## Usp29 Ubiquitin carboxyl-terminal hydrolase 29, Mus musculus

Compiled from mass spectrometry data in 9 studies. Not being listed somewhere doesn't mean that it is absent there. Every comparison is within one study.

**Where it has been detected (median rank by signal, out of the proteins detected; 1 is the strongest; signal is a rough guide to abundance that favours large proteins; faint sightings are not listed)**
• cortical neurons | rank 3200 of 7000 (2 studies, 1700 to 4700)
• striatum | rank 5100 of 8800 (1 study)
• brain | rank 5100 of 7600 (3 studies, 4900 to 6700)
• primary neurons | rank 6200 of 9200 (1 study)
• liver | rank 6900 of 11000 (1 study)

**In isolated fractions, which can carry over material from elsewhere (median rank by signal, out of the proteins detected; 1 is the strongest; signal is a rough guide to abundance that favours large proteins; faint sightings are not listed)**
• brain, pericentric heterochromatin | rank 680 of 2800 (1 study)

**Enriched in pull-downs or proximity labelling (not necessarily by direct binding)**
• MECP2 BioID pull-down vs luciferase BioID control, in BioID streptavidin pull-downs from cultured mouse cortical neurons: 2.2-fold (n=3)